**Enterococcus faecalis Large ribosomal subunit protein uL3 (rplC) [Q839G4]**

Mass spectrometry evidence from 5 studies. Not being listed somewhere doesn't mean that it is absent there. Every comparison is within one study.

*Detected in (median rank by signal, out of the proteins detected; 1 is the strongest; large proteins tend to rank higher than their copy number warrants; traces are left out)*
• cultured cells  rank 63 of 1700 (3 studies, 18 to 280)
• biofilm (Proteus mirabilis with Enterococcus faecalis)  rank 200 of 5000 (1 study)

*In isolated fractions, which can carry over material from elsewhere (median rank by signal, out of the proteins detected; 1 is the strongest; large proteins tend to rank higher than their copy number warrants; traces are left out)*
• cultured cells, soluble fraction  rank 41 of 1500 (1 study)